**ADPRH – ADP-ribosylarginine hydrolase, Equus caballus**

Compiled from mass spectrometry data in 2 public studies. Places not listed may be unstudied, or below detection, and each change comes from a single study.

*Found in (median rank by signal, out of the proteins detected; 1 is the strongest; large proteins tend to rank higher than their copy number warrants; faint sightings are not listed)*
- articular cartilage: #2000 of 3000 (1 study)
- common digital extensor tendon: #2600 of 3800 (1 study)
- deep digital flexor tendon: #2700 of 3900 (1 study)
- superficial digital flexor tendon: #3100 of 4600 (1 study)